**Canis lupus YARS2 (Tyrosine--tRNA ligase)**

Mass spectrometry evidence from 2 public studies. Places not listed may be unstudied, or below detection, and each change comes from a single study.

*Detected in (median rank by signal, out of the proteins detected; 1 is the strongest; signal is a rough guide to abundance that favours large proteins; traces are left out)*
* endothelial colony-forming cells: no. 1100 of 7200 (1 study)

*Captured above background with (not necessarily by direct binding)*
* anti-GFP pull-downs from MDCK-C7 cells expressing tagged human claudins or GFP | claudin 1 pull-down vs GFP alone | 2.6× (n=4)
* anti-GFP pull-downs from MDCK-C7 cells expressing tagged human claudins or GFP | claudin 9 pull-down vs GFP alone | 2.5× (n=4)